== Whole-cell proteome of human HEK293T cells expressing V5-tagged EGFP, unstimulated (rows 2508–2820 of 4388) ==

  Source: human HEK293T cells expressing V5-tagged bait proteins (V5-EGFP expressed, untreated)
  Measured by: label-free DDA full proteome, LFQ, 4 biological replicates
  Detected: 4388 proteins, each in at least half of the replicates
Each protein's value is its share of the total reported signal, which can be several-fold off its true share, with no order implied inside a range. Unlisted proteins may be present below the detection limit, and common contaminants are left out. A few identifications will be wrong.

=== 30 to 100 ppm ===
gene name,protein
AASS,"Alpha-aminoadipic semialdehyde synthase, mitochondrial"
ADPRS,ADP-ribosylhydrolase ARH3
AKAP8L,A-kinase anchor protein 8-like
ALCAM,CD166 antigen
ARHGAP1,Rho GTPase-activating protein 1
ATL2,Atlastin-2
CAMLG,Guided entry of tail-anchored proteins factor CAMLG
CCNT1,Cyclin-T1
CDK12,Cyclin-dependent kinase 12
CNOT9,CCR4-NOT transcription complex subunit 9
COX15,Heme A synthase COX15
DICER1,Endoribonuclease Dicer
DYNLT1,Dynein light chain Tctex-type 1
EFL1,Elongation factor-like GTPase 1
ELP3,Elongator complex protein 3
FLNC,Filamin-C
FOXK1,Forkhead box protein K1
GEMIN6,Gem-associated protein 6
GLRX5,"Glutaredoxin-related protein 5, mitochondrial"
GLUL,Glutamine synthetase
GNA11,Guanine nucleotide-binding protein subunit alpha-11
GNL3L,Guanine nucleotide-binding protein-like 3-like protein
HAGH,"Hydroxyacylglutathione hydrolase, mitochondrial"
HPF1,Histone PARylation factor 1
KAT7,Histone acetyltransferase KAT7
KNTC1,Kinetochore-associated protein 1
MED23,Mediator of RNA polymerase II transcription subunit 23
MRPL27,Large ribosomal subunit protein bL27m
NDUFA7,NADH dehydrogenase [ubiquinone] 1 alpha subcomplex subunit 7
NELFB,Negative elongation factor B
PDXDC1,Pyridoxal-dependent decarboxylase domain-containing protein 1
PHC2,Polyhomeotic-like protein 2
POLE3,DNA polymerase epsilon subunit 3
PPIG,Peptidyl-prolyl cis-trans isomerase G
PRPSAP1,Phosphoribosyl pyrophosphate synthase-associated protein 1
SH3BGRL,Adapter SH3BGRL
SLC4A1AP,Kanadaptin
SMC6,Structural maintenance of chromosomes protein 6
SUPT4H1,Transcription elongation factor SPT4
TBC1D15,TBC1 domain family member 15
TIMM23/TIMM23B,Mitochondrial import inner membrane translocase subunit Tim23
TIMM8A,Mitochondrial import inner membrane translocase subunit Tim8 A
TMED5,Transmembrane emp24 domain-containing protein 5
TTC4,Tetratricopeptide repeat protein 4

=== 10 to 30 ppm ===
symbol,protein
ABHD14B,Putative protein-lysine deacylase ABHD14B
ABI1,Abl interactor 1
ABRAXAS2,BRISC complex subunit Abraxas 2
ACAD11,Acyl-CoA dehydrogenase family member 11
ALDH4A1,"Delta-1-pyrroline-5-carboxylate dehydrogenase, mitochondrial"
ANAPC5,Anaphase-promoting complex subunit 5
ARAF,Serine/threonine-protein kinase A-Raf
ARID3B,AT-rich interactive domain-containing protein 3B
ARIH1,E3 ubiquitin-protein ligase ARIH1
ARRB2,Beta-arrestin-2
ATOX1,Copper transport protein ATOX1
ATP6AP2,Renin receptor
ATP6V1D,V-type proton ATPase subunit D
ATP6V1G1,V-type proton ATPase subunit G 1
BACC1,BPTF-associated chromatin complex component 1
BAZ2A,Bromodomain adjacent to zinc finger domain protein 2A
BCAT1,"Branched-chain-amino-acid aminotransferase, cytosolic"
BCL2L13,Bcl-2-like protein 13
BIRC6,Dual E2 ubiquitin-conjugating enzyme/E3 ubiquitin-protein ligase BIRC6
BLM,RecQ-like DNA helicase BLM
C8orf33,UPF0488 protein C8orf33
CAMK2D,Calcium/calmodulin-dependent protein kinase type II subunit delta
CAST,Calpastatin
CBFB,Core-binding factor subunit beta
CCDC59,Thyroid transcription factor 1-associated protein 26
CD276,CD276 antigen
CDC23,Cell division cycle protein 23 homolog
CDCA8,Borealin
CFAP298,Cilia- and flagella-associated protein 298
CFDP1,Craniofacial development protein 1
CHD2,Chromodomain-helicase-DNA-binding protein 2
CHD7,Chromodomain-helicase-DNA-binding protein 7
CHD8,Chromodomain-helicase-DNA-binding protein 8
CLPTM1L,Lipid scramblase CLPTM1L
CMBL,Carboxymethylenebutenolidase homolog
COA4,"Cytochrome c oxidase assembly factor 4 homolog, mitochondrial"
COA7,Cytochrome c oxidase assembly factor 7
COMMD8,COMM domain-containing protein 8
COMMD9,COMM domain-containing protein 9
COPS7A,COP9 signalosome complex subunit 7a
COX6A1,"Cytochrome c oxidase subunit 6A1, mitochondrial"
CTPS2,CTP synthase 2
CTSB,Cathepsin B
CUSTOS,Protein CUSTOS
CUTA,Protein CutA
DBR1,Lariat debranching enzyme
DBT,"Lipoamide acyltransferase component of branched-chain alpha-keto acid dehydrogenase complex, mitochondrial"
DCPS,m7GpppX diphosphatase
DCTN3,Dynactin subunit 3
DCTN4,Dynactin subunit 4
DHX40,Probable ATP-dependent RNA helicase DHX40
DHX57,Putative ATP-dependent RNA helicase DHX57
DLG1,Disks large homolog 1
DNAJB6,DnaJ homolog subfamily B member 6
DTD1,D-aminoacyl-tRNA deacylase 1
DYNC1LI2,Cytoplasmic dynein 1 light intermediate chain 2
ECHDC1,Ethylmalonyl-CoA decarboxylase
EHMT1,Histone-lysine N-methyltransferase EHMT1
EIF1AD,Probable RNA-binding protein EIF1AD
EIF2D,Eukaryotic translation initiation factor 2D
EIF4EBP1,Eukaryotic translation initiation factor 4E-binding protein 1
EIF4G3,Eukaryotic translation initiation factor 4 gamma 3
ENOPH1,Enolase-phosphatase E1
EP300,Histone acetyltransferase p300
EPPK1,Epiplakin
ERGIC1,Endoplasmic reticulum-Golgi intermediate compartment protein 1
ERLIN1,Erlin-1
ETFDH,"Electron transfer flavoprotein-ubiquinone oxidoreductase, mitochondrial"
EXOC2,Exocyst complex component 2
EXOC7,Exocyst complex component 7
EXOC8,Exocyst complex component 8
EYA3,Protein phosphatase EYA3
EZH2,Histone-lysine N-methyltransferase EZH2
FAH,Fumarylacetoacetase
FAHD2A/FAHD2B,"Oxaloacetate tautomerase FAHD2A, mitochondrial"
FAM98B,Protein FAM98B
GADD45GIP1,Large ribosomal subunit protein mL64
GCA,Grancalcin
GCFC2,Intron Large complex component GCFC2
GDPGP1,GDP-D-glucose phosphorylase 1
GET4,Golgi to ER traffic protein 4 homolog
GNA13,Guanine nucleotide-binding protein subunit alpha-13
GNE,Bifunctional UDP-N-acetylglucosamine 2-epimerase/N-acetylmannosamine kinase
GNPAT,Dihydroxyacetone phosphate acyltransferase
GNPNAT1,Glucosamine 6-phosphate N-acetyltransferase
GTF2F2,General transcription factor IIF subunit 2
HCCS,Holocytochrome c-type synthase
HEXIM1,Protein HEXIM1
HGH1,Protein HGH1 homolog
HIRIP3,HIRA-interacting protein 3
HSBP1,Heat shock factor-binding protein 1
HTT,Huntingtin
IFT25,Intraflagellar transport protein 25 homolog
ILK,Scaffold protein ILK
ILVBL,2-hydroxyacyl-CoA lyase 2
INTS4,Integrator complex subunit 4
IRGQ,Immunity-related GTPase family Q protein
ISY1,Pre-mRNA-splicing factor ISY1 homolog
KDM3B,Lysine-specific demethylase 3B
KIF2C,Kinesin-like protein KIF2C
L2HGDH,"L-2-hydroxyglutarate dehydrogenase, mitochondrial"
LAMA4,Laminin subunit alpha-4
LASP1,LIM and SH3 domain protein 1
LCLAT1,Lysocardiolipin acyltransferase 1
LPCAT1,Lysophosphatidylcholine acyltransferase 1
LRWD1,Leucine-rich repeat and WD repeat-containing protein 1
LSG1,Large subunit GTPase 1 homolog
LSM12,Protein LSM12
LSM14A,Protein LSM14 homolog A
LTN1,E3 ubiquitin-protein ligase listerin
LYPLA2,Acyl-protein thioesterase 2
LYPLAL1,Lysophospholipase-like protein 1
MAN2B1,Lysosomal alpha-mannosidase
MAP1S,Microtubule-associated protein 1S
MAP7D3,MAP7 domain-containing protein 3
MCAT,"Malonyl-CoA-acyl carrier protein transacylase, mitochondrial"
MED15,Mediator of RNA polymerase II transcription subunit 15
METTL1,tRNA (guanine-N(7)-)-methyltransferase
METTL16,RNA N(6)-adenosine-methyltransferase METTL16
MFN2,Mitofusin-2
MGA,MAX gene-associated protein
MGST3,"Glutathione S-transferase 3, mitochondrial"
MOB4,MOB-like protein phocein
MON2,Protein MON2 homolog
MPHOSPH6,M-phase phosphoprotein 6
MPHOSPH8,M-phase phosphoprotein 8
MPP2,MAGUK p55 subfamily member 2
MRM3,"rRNA methyltransferase 3, mitochondrial"
MRPL20,Large ribosomal subunit protein bL20m
MRPL23,Large ribosomal subunit protein uL23m
MRPL40,Large ribosomal subunit protein mL40
MRPS11,Small ribosomal subunit protein uS11m
MRPS12,Small ribosomal subunit protein uS12m
MRPS15,Small ribosomal subunit protein uS15m
MRPS24,Small ribosomal subunit protein uS3m
MRPS33,Small ribosomal subunit protein mS33
MRRF,"Ribosome-recycling factor, mitochondrial"
MTF2,Metal-response element-binding transcription factor 2
MXRA7,Matrix-remodeling-associated protein 7
NADK2,"NAD kinase 2, mitochondrial"
NAPG,Gamma-soluble NSF attachment protein
NCAPG2,Condensin-2 complex subunit G2
NDRG3,Protein NDRG3
NDUFA2,NADH dehydrogenase [ubiquinone] 1 alpha subcomplex subunit 2
NDUFB5,"NADH dehydrogenase [ubiquinone] 1 beta subcomplex subunit 5, mitochondrial"
NEMF,Ribosome quality control complex subunit NEMF
NFU1,"NFU1 iron-sulfur cluster scaffold homolog, mitochondrial"
NIPSNAP2,Protein NipSnap homolog 2
NISCH,Nischarin
NIT2,Omega-amidase NIT2
NMD3,60S ribosomal export protein NMD3
NPTN,Neuroplastin
NRBP1,Nuclear receptor-binding protein
NSUN5,28S rRNA (cytosine-C(5))-methyltransferase
NT5C2,Cytosolic purine 5'-nucleotidase
NUDCD1,NudC domain-containing protein 1
NUDT11,Diphosphoinositol polyphosphate phosphohydrolase 3-beta
NUDT16L1,Tudor-interacting repair regulator protein
OCRL,Inositol polyphosphate 5-phosphatase OCRL
OGFR,Opioid growth factor receptor
ORC2,Origin recognition complex subunit 2
ORC3,Origin recognition complex subunit 3
ORC4,Origin recognition complex subunit 4
PAIP1,Polyadenylate-binding protein-interacting protein 1
PAK4,Serine/threonine-protein kinase PAK 4
PBK,Lymphokine-activated killer T-cell-originated protein kinase
PDCD4,Programmed cell death protein 4
PDIA5,Protein disulfide-isomerase A5
PFDN4,Prefoldin subunit 4
PIGK,GPI-anchor transamidase
PIK3R4,Phosphoinositide 3-kinase regulatory subunit 4
PIP4K2C,Phosphatidylinositol 5-phosphate 4-kinase type-2 gamma
PIPSL,Putative PIP5K1A and PSMD4-like protein
PLK1,Serine/threonine-protein kinase PLK1
PMM2,Phosphomannomutase 2
PNPO,Pyridoxine-5'-phosphate oxidase
POGLUT3,Protein O-glucosyltransferase 3
POLD2,DNA polymerase delta subunit 2
POLE,DNA polymerase epsilon catalytic subunit A
POLR1F,DNA-directed RNA polymerase I subunit RPA43
PRXL2A,Peroxiredoxin-like 2A
PSME3IP1,PSME3-interacting protein
PSME4,Proteasome activator complex subunit 4
PSMF1,Proteasome inhibitor PI31 subunit
PSMG3,Proteasome assembly chaperone 3
PTBP3,Polypyrimidine tract-binding protein 3
PTK7,Inactive tyrosine-protein kinase 7
PTP4A2,Protein tyrosine phosphatase type IVA 2
QNG1,Queuosine 5'-phosphate N-glycosylase/hydrolase
RAB13,Ras-related protein Rab-13
RAB18,Ras-related protein Rab-18
RAB4A,Ras-related protein Rab-4A
RACGAP1,Rac GTPase-activating protein 1
RAD18,E3 ubiquitin-protein ligase RAD18
RBL1,Retinoblastoma-like protein 1
RBM5,RNA-binding protein 5
RBM6,RNA-binding protein 6
RDH13,Retinol dehydrogenase 13
RING1,E3 ubiquitin-protein ligase RING1
RMDN1,Regulator of microtubule dynamics protein 1
RNASEH2C,Ribonuclease H2 subunit C
ROCK1,Rho-associated protein kinase 1
RPL26L1,Ribosomal protein uL24-like
RPP40,Ribonuclease P protein subunit p40
RPS19BP1,Active regulator of SIRT1
RRAGC,Ras-related GTP-binding protein C
RTCA,RNA 3'-terminal phosphate cyclase
SAAL1,Protein SAAL1
SCAF1,"Splicing factor, arginine/serine-rich 19"
SCAF11,Protein SCAF11
SCAMP2,Secretory carrier-associated membrane protein 2
SCCPDH,Saccharopine dehydrogenase-like oxidoreductase
SEC61G,Protein transport protein Sec61 subunit gamma
SEC62,Translocation protein SEC62
SEPTIN8,Septin-8
SETD1A,Histone-lysine N-methyltransferase SETD1A
SFSWAP,"Splicing factor, suppressor of white-apricot homolog"
SHPK,Sedoheptulokinase
SKIC2,Superkiller complex protein 2
SLC25A17,Peroxisomal membrane protein PMP34
SLC29A1,Equilibrative nucleoside transporter 1
SLC35A4,SLC35A4 upstream open reading frame protein
SLX9,Ribosome biogenesis protein SLX9 homolog
SMARCAD1,SWI/SNF-related matrix-associated actin-dependent regulator of chromatin subfamily A containing DEAD/H box 1
SMC5,Structural maintenance of chromosomes protein 5
SPRYD4,SPRY domain-containing protein 4
SSR3,Translocon-associated protein subunit gamma
STAU2,Double-stranded RNA-binding protein Staufen homolog 2
STIM1,Stromal interaction molecule 1
STK4,Serine/threonine-protein kinase 4
STRN3,Striatin-3
STXBP1,Syntaxin-binding protein 1
SYNE2,Nesprin-2
SYNJ2BP,Synaptojanin-2-binding protein
TAMM41,"Phosphatidate cytidylyltransferase, mitochondrial"
TBC1D10B,TBC1 domain family member 10B
TCF25,Ribosome quality control complex subunit TCF25
TFB2M,"Dimethyladenosine transferase 2, mitochondrial"
THYN1,Thymocyte nuclear protein 1
TICAM2/TMED7,TIR domain-containing adapter molecule 2
TIPIN,TIMELESS-interacting protein
TK1,"Thymidine kinase, cytosolic"
TMA16,Translation machinery-associated protein 16
TMED1,Transmembrane emp24 domain-containing protein 1
TMEM11,"Transmembrane protein 11, mitochondrial"
TMF1,TATA element modulatory factor
TMTC3,Protein O-mannosyl-transferase TMTC3
TMX4,Thioredoxin-related transmembrane protein 4
TNKS1BP1,182 kDa tankyrase-1-binding protein
TP53RK,EKC/KEOPS complex subunit TP53RK
TRMT5,tRNA (guanine(37)-N(1))-methyltransferase
TTC19,"Tetratricopeptide repeat protein 19, mitochondrial"
TTC5,Tetratricopeptide repeat protein 5
TXNDC9,Thioredoxin domain-containing protein 9
UBE3C,Ubiquitin-protein ligase E3C
UBL4A,Ubiquitin-like protein 4A
UBXN4,UBX domain-containing protein 4
UFC1,Ubiquitin-fold modifier-conjugating enzyme 1
UFSP2,Ufm1-specific protease 2
USP22,Ubiquitin carboxyl-terminal hydrolase 22
WARS2,"Tryptophan--tRNA ligase, mitochondrial"
WASHC5,WASH complex subunit 5
WDR26,WD repeat-containing protein 26
YJU2,Splicing factor YJU2
YTHDC2,3'-5' RNA helicase YTHDC2
YTHDF3,YTH domain-containing family protein 3
YY1,Transcriptional repressor protein YY1
ZCCHC8,Zinc finger CCHC domain-containing protein 8
ZMYM3,Zinc finger MYM-type protein 3